# Uncharacterized protein (TCDM_06835) in Trypanosoma cruzi

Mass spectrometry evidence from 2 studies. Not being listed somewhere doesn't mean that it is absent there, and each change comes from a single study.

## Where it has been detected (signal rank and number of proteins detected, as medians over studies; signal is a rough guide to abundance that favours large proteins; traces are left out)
• cultured cells; rank 1900 of 3700 (1 study)

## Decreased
• metacyclic trypomastigotes vs epimastigotes — Trypanosoma cruzi Sylvio X10 metacyclic trypomastigotes purified from culture vs Trypanosoma cruzi Sylvio X10 epimastigotes from axenic culture — 3.2x (n=4)
• amastigotes vs epimastigotes — Trypanosoma cruzi Sylvio X10 amastigotes purified from infected H9-C2 cardiomyocyte cultures vs Trypanosoma cruzi Sylvio X10 epimastigotes from axenic culture — 2x (n=4)